ARFRP1 – ADP-ribosylation factor-related protein 1, Sus scrofa [A0A287AP37]

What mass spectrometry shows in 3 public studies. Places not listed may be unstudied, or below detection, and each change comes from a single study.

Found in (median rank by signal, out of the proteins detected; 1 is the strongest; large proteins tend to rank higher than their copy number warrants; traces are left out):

- pituitary gland | #4500 of 6400 (1 study)
- pancreatic ductal organoids | #5600 of 8300 (1 study)

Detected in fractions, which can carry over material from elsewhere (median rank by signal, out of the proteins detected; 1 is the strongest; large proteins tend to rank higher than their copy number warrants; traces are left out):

- gastric parietal cells, stimulation-associated vesicles | #630 of 2400 (1 study)